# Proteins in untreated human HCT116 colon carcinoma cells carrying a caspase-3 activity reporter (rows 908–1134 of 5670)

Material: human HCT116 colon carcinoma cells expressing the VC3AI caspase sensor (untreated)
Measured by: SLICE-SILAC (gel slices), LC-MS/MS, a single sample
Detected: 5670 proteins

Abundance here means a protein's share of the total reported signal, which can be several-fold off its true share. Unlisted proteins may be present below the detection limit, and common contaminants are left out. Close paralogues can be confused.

gene	accession	description	amount (ppm)
NUDCD1	Q96RS6	NudC domain-containing protein 1	170
ACTR1A	P61163	Alpha-centractin	170
CBX1	P83916	Chromobox protein homolog 1	170
CDC5L	Q99459	Cell division cycle 5-like protein	170
KPNA3	O00505	Importin subunit alpha-4	170
PSMG1	O95456	Proteasome assembly chaperone 1	170
IPO4	Q8TEX9	Importin-4	170
HNRNPUL1	Q9BUJ2	Heterogeneous nuclear ribonucleoprotein U-like protein 1	170
HNRNPAB	Q99729	Heterogeneous nuclear ribonucleoprotein A/B	170
AIMP2	Q13155	Aminoacyl tRNA synthase complex-interacting multifunctional protein 2	170
EDC4	Q6P2E9	Enhancer of mRNA-decapping protein 4	170
SMU1	Q2TAY7	WD40 repeat-containing protein SMU1	170
UGP2	Q16851	UTP--glucose-1-phosphate uridylyltransferase	170
PSMD14	O00487	26S proteasome non-ATPase regulatory subunit 14	170
TCOF1	Q13428	Treacle protein	170
MYH10	P35580	Myosin-10	170
MOGS	Q13724	Mannosyl-oligosaccharide glucosidase	170
PCMT1	P22061	Protein-L-isoaspartate(D-aspartate) O-methyltransferase	170
SEC23B	Q15437	Protein transport protein Sec23B	170
AKR7A2	O43488	Aflatoxin B1 aldehyde reductase member 2	170
NCBP1	Q09161	Nuclear cap-binding protein subunit 1	170
SRSF2	Q01130	Serine/arginine-rich splicing factor 2	170
SMC3	Q9UQE7	Structural maintenance of chromosomes protein 3	170
CYFIP1	Q7L576	Cytoplasmic FMR1-interacting protein 1	170
BCLAF1	Q9NYF8	Bcl-2-associated transcription factor 1	170
ELAC2	Q9BQ52	Zinc phosphodiesterase ELAC protein 2	170
NUTF2	P61970	Nuclear transport factor 2	170
ACP1	P24666	Low molecular weight phosphotyrosine protein phosphatase	170
SAR1A	Q9NR31	Small COPII coat GTPase SAR1A	170
API5	Q9BZZ5	Apoptosis inhibitor 5	170
GNAI2	P04899	Guanine nucleotide-binding protein G(i) subunit alpha-2	170
NHLRC2	Q8NBF2	NHL repeat-containing protein 2	170
FLII	Q13045	Protein flightless-1 homolog	160
TUBA1A/TUBA3E	Q71U36	Tubulin alpha-1A chain	160
POLR2B	P30876	DNA-directed RNA polymerase II subunit RPB2	160
S100A14	Q9HCY8	Protein S100-A14	160
CUL1	Q13616	Cullin-1	160
UBE2O	Q9C0C9	(E3-independent) E2 ubiquitin-conjugating enzyme	160
DDX24	Q9GZR7	ATP-dependent RNA helicase DDX24	160
MRPS27	Q92552	Small ribosomal subunit protein mS27	160
WDR12	Q9GZL7	Ribosome biogenesis protein WDR12	160
PPP5C	P53041	Serine/threonine-protein phosphatase 5	160
ROCK2	O75116	Rho-associated protein kinase 2	160
PGAM5	Q96HS1	Serine/threonine-protein phosphatase PGAM5, mitochondrial	160
BCCIP	Q9P287	BRCA2 and CDKN1A-interacting protein	160
BLVRB	P30043	Flavin reductase (NADPH)	160
CLIC4	Q9Y696	Chloride intracellular channel protein 4	160
SART3	Q15020	Spliceosome associated factor 3, U4/U6 recycling protein	160
DPP3	Q9NY33	Dipeptidyl peptidase 3	160
PDXDC1	Q6P996	Pyridoxal-dependent decarboxylase domain-containing protein 1	160
ANP32B	Q92688	Acidic leucine-rich nuclear phosphoprotein 32 family member B	160
RHOG	P84095	Rho-related GTP-binding protein RhoG	160
RAB2A	P61019	Ras-related protein Rab-2A	160
CHCHD3	Q9NX63	MICOS complex subunit MIC19	160
EHD1	Q9H4M9	EH domain-containing protein 1	160
TOMM70	O94826	Mitochondrial import receptor subunit TOM70	160
PAPOLA	P51003	Poly(A) polymerase alpha	160
DPYSL2	Q16555	Dihydropyrimidinase-related protein 2	160
SDHB	P21912	Succinate dehydrogenase [ubiquinone] iron-sulfur subunit, mitochondrial	160
ECHS1	P30084	Enoyl-CoA hydratase, mitochondrial	160
NCKAP1	Q9Y2A7	Nck-associated protein 1	160
RAP1B/RAP1BL	P61224	Ras-related protein Rap-1b	160
TXNL1	O43396	Thioredoxin-like protein 1	150
PWP2	Q15269	Periodic tryptophan protein 2 homolog	150
PDCD6	O75340	Programmed cell death protein 6	150
PPP3CA	Q08209	Protein phosphatase 3 catalytic subunit alpha	150
ITPR3	Q14573	Inositol 1,4,5-trisphosphate-gated calcium channel ITPR3	150
PLS1	Q14651	Plastin-1	150
MYO1B	O43795	Unconventional myosin-Ib	150
TMED7	Q9Y3B3	Transmembrane emp24 domain-containing protein 7	150
EPHA2	P29317	Ephrin type-A receptor 2	150
STT3A	P46977	Dolichyl-diphosphooligosaccharide--protein glycosyltransferase subunit STT3A	150
CORO1B	Q9BR76	Coronin-1B	150
TMX1	Q9H3N1	Thioredoxin-related transmembrane protein 1	150
SUCLG2	Q96I99	Succinate--CoA ligase [GDP-forming] subunit beta, mitochondrial	150
NUP133	Q8WUM0	Nuclear pore complex protein Nup133	150
ACAD9	Q9H845	Complex I assembly factor ACAD9, mitochondrial	150
SLC25A1	P53007	Tricarboxylate transport protein, mitochondrial	150
CPOX	P36551	Oxygen-dependent coproporphyrinogen-III oxidase, mitochondrial	150
LSM6	P62312	U6 snRNA-associated Sm-like protein LSm6	150
XRCC4	Q13426	DNA repair protein XRCC4	150
COX5A	P20674	Cytochrome c oxidase subunit 5A, mitochondrial	150
EHD4	Q9H223	EH domain-containing protein 4	150
ENO2	P09104	Gamma-enolase	150
SH3BGRL3	Q9H299	SH3 domain-binding glutamic acid-rich-like protein 3	150
HSPA4L	O95757	Heat shock 70 kDa protein 4L	150
SNX3	O60493	Sorting nexin-3	150
CALD1	Q05682	Caldesmon	150
U2SURP	O15042	U2 snRNP-associated SURP motif-containing protein	150
DHX16	O60231	Pre-mRNA-splicing factor ATP-dependent RNA helicase DHX16	150
SCFD1	Q8WVM8	Sec1 family domain-containing protein 1	150
CYRIB	Q9NUQ9	CYFIP-related Rac1 interactor B	150
SCP2	P22307	Sterol carrier protein 2	150
CALU	O43852	Calumenin	150
ME1	P48163	NADP-dependent malic enzyme	150
IMPA1	P29218	Inositol monophosphatase 1	150
RO60	P10155	RNA-binding protein RO60	150
H1-0	P07305	Histone H1.0	140
CPSF6	Q16630	Cleavage and polyadenylation specificity factor subunit 6	140
CSNK2B	P67870	Casein kinase II subunit beta	140
GAPVD1	Q14C86	GTPase-activating protein and VPS9 domain-containing protein 1	140
POLR3A	O14802	DNA-directed RNA polymerase III subunit RPC1	140
PDHA1	P08559	Pyruvate dehydrogenase E1 component subunit alpha, somatic form, mitochondrial	140
CPNE1	Q99829	Copine-1	140
SMARCC2	Q8TAQ2	SWI/SNF complex subunit SMARCC2	140
NUP107	P57740	Nuclear pore complex protein Nup107	140
AKR1B1	P15121	Aldo-keto reductase family 1 member B1	140
TCERG1	O14776	Transcription elongation regulator 1	140
AP3D1	O14617	AP-3 complex subunit delta-1	140
GTF2F2	P13984	General transcription factor IIF subunit 2	140
ALDH1B1	P30837	Aldehyde dehydrogenase X, mitochondrial	140
THOP1	P52888	Thimet oligopeptidase	140
CUL3	Q13618	Cullin-3	140
COPS2	P61201	COP9 signalosome complex subunit 2	140
ELP1	O95163	Elongator complex protein 1	140
PFKL	P17858	ATP-dependent 6-phosphofructokinase, liver type	140
SNRPA	P09012	U1 small nuclear ribonucleoprotein A	140
PNPT1	Q8TCS8	Polyribonucleotide nucleotidyltransferase 1, mitochondrial	140
ADSS2	P30520	Adenylosuccinate synthetase isozyme 2	140
SF1	Q15637	Splicing factor 1	140
PTPN11	Q06124	Tyrosine-protein phosphatase non-receptor type 11	140
TRMT112	Q9UI30	Multifunctional methyltransferase subunit TRM112-like protein	140
ADSL	P30566	Adenylosuccinate lyase	140
ADRM1	Q16186	Proteasomal ubiquitin receptor ADRM1	140
CYB5R3	P00387	NADH-cytochrome b5 reductase 3	140
PRPF40A	O75400	Pre-mRNA-processing factor 40 homolog A	140
NDUFS2	O75306	NADH dehydrogenase [ubiquinone] iron-sulfur protein 2, mitochondrial	140
PPP1CB	P62140	Serine/threonine-protein phosphatase PP1-beta catalytic subunit	140
PSME3	P61289	Proteasome activator complex subunit 3	140
NSUN2	Q08J23	RNA cytosine C(5)-methyltransferase NSUN2	140
IPO9	Q96P70	Importin-9	140
NRDC	O43847	Nardilysin	140
TFG	Q92734	Protein TFG	140
USP10	Q14694	Ubiquitin carboxyl-terminal hydrolase 10	140
ATXN2L	Q8WWM7	Ataxin-2-like protein	140
ZC3HAV1	Q7Z2W4	Zinc finger CCCH-type antiviral protein 1	140
PDHB	P11177	Pyruvate dehydrogenase E1 component subunit beta, mitochondrial	140
ZFR	Q96KR1	Zinc finger RNA-binding protein	140
NPC2	P61916	NPC intracellular cholesterol transporter 2	140
NR2C2AP	Q86WQ0	Nuclear receptor 2C2-associated protein	140
EPS8L2	Q9H6S3	Epidermal growth factor receptor kinase substrate 8-like protein 2	140
DYNLL2	Q96FJ2	Dynein light chain 2, cytoplasmic	140
MT-CO2	P00403	Cytochrome c oxidase subunit 2	140
HEXB	P07686	Beta-hexosaminidase subunit beta	140
SRI	P30626	Sorcin	140
UBE2I	P63279	SUMO-conjugating enzyme UBC9	140
SHTN1	A0MZ66	Shootin-1	140
NIFK	Q9BYG3	MKI67 FHA domain-interacting nucleolar phosphoprotein	140
CA2	P00918	Carbonic anhydrase 2	140
SNX2	O60749	Sorting nexin-2	140
AFDN	P55196	Afadin	140
NIP7	Q9Y221	60S ribosome subunit biogenesis protein NIP7 homolog	140
SF3B6	Q9Y3B4	Splicing factor 3B subunit 6	140
KLC1	Q07866	Kinesin light chain 1	130
ERP44	Q9BS26	Endoplasmic reticulum resident protein 44	130
GOLGB1	Q14789	Golgin subfamily B member 1	130
SRM	P19623	Spermidine synthase	130
CD9	P21926	CD9 antigen	130
COX6B1	P14854	Cytochrome c oxidase subunit 6B1	130
DYNC1LI1	Q9Y6G9	Cytoplasmic dynein 1 light intermediate chain 1	130
SLC16A3	O15427	Monocarboxylate transporter 4	130
LMAN1	P49257	Protein ERGIC-53	130
NIPSNAP1	Q9BPW8	Protein NipSnap homolog 1	130
PSMD7	P51665	26S proteasome non-ATPase regulatory subunit 7	130
OGA	O60502	Protein O-GlcNAcase	130
DCTPP1	Q9H773	dCTP pyrophosphatase 1	130
SNRPB2	P08579	U2 small nuclear ribonucleoprotein B''	130
CAST	P20810	Calpastatin	130
PITPNB	P48739	Phosphatidylinositol transfer protein beta isoform	130
GATD3	P0DPI2	Glutamine amidotransferase-like class 1 domain-containing protein 3, mitochondrial	130
LMAN2	Q12907	Vesicular integral-membrane protein VIP36	130
MACROH2A1	O75367	Core histone macro-H2A.1	130
EIF2A	Q9BY44	Eukaryotic translation initiation factor 2A	130
RAB21	Q9UL25	Ras-related protein Rab-21	130
DAZAP1	Q96EP5	DAZ-associated protein 1	130
PSMD5	Q16401	26S proteasome non-ATPase regulatory subunit 5	130
CNP	P09543	2',3'-cyclic-nucleotide 3'-phosphodiesterase	130
COLGALT1	Q8NBJ5	Procollagen galactosyltransferase 1	130
NDUFA9	Q16795	NADH dehydrogenase [ubiquinone] 1 alpha subcomplex subunit 9, mitochondrial	130
PNN	Q9H307	Pinin	130
CIRBP	Q14011	Cold-inducible RNA-binding protein	130
FUBP3	Q96I24	Far upstream element-binding protein 3	130
CBX3	Q13185	Chromobox protein homolog 3	130
KPNA6	O60684	Importin subunit alpha-7	130
CRYZ	Q08257	Quinone oxidoreductase	130
RPF2	Q9H7B2	Ribosome production factor 2 homolog	130
RBM26	Q5T8P6	RNA-binding protein 26	130
DIAPH1	O60610	Protein diaphanous homolog 1	130
UFL1	O94874	E3 UFM1-protein ligase 1	130
NOL11	Q9H8H0	Nucleolar protein 11	130
DCTN2	Q13561	Dynactin subunit 2	130
SCD	O00767	Stearoyl-CoA desaturase	130
UBE2M	P61081	NEDD8-conjugating enzyme Ubc12	130
BAG2	O95816	BAG family molecular chaperone regulator 2	130
TPP2	P29144	Tripeptidyl-peptidase 2	130
HAT1	O14929	Histone acetyltransferase type B catalytic subunit	130
CNN3	Q15417	Calponin-3	130
CCDC124	Q96CT7	Coiled-coil domain-containing protein 124	130
TUBA1C	Q9BQE3	Tubulin alpha-1C chain	130
SOD2	P04179	Superoxide dismutase [Mn], mitochondrial	130
PNPO	Q9NVS9	Pyridoxine-5'-phosphate oxidase	130
BAG6	P46379	Large proline-rich protein BAG6	130
CDC73	Q6P1J9	Parafibromin	130
GDA	Q9Y2T3	Guanine deaminase	130
CNN2	Q99439	Calponin-2	130
AGL	P35573	Glycogen debranching enzyme	130
MAP2K2	P36507	Dual specificity mitogen-activated protein kinase kinase 2	130
NXN	Q6DKJ4	Nucleoredoxin	130
ITGA3	P26006	Integrin alpha-3	130
YTHDF2	Q9Y5A9	YTH domain-containing family protein 2	120
HMGCS1	Q01581	Hydroxymethylglutaryl-CoA synthase, cytoplasmic	120
THOC2	Q8NI27	THO complex subunit 2	120
PDCD5	O14737	Programmed cell death protein 5	120
LSM2	Q9Y333	U6 snRNA-associated Sm-like protein LSm2	120
PLCB3	Q01970	1-phosphatidylinositol 4,5-bisphosphate phosphodiesterase beta-3	120
PABPN1	Q86U42	Polyadenylate-binding protein 2	120
PMPCB	O75439	Mitochondrial-processing peptidase subunit beta	120
TWF2	Q6IBS0	Twinfilin-2	120
NUP160	Q12769	Nuclear pore complex protein Nup160	120
OXSR1	O95747	Serine/threonine-protein kinase OSR1	120
ETHE1	O95571	Persulfide dioxygenase ETHE1, mitochondrial	120
IGF2R	P11717	Cation-independent mannose-6-phosphate receptor	120
PIK3R4	Q99570	Phosphoinositide 3-kinase regulatory subunit 4	120
ALDH2	P05091	Aldehyde dehydrogenase, mitochondrial	120
SUPT5H	O00267	Transcription elongation factor SPT5	120
COX6C	P09669	Cytochrome c oxidase subunit 6C	120
TBL1XR1	Q9BZK7	F-box-like/WD repeat-containing protein TBL1XR1	120